Protein transport protein SEC24 (SEC24) in Candida albicans

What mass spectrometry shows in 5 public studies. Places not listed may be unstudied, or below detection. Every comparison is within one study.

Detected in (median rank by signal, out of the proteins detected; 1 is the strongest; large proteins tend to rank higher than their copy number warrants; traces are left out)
- cultured cells	rank 360 of 3600 (3 studies, 360 to 690)
- bone marrow-derived macrophages (Mus musculus with Candida albicans)	rank 1200 of 9300 (1 study)

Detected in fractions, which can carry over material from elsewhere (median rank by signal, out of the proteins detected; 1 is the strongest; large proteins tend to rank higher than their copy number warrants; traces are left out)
- cultured cells, mitochondria	rank 240 of 2000 (1 study)

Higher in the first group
- Candida albicans SC5314 cells; Lee medium vs YNB minimal medium: 2.1× (n=4)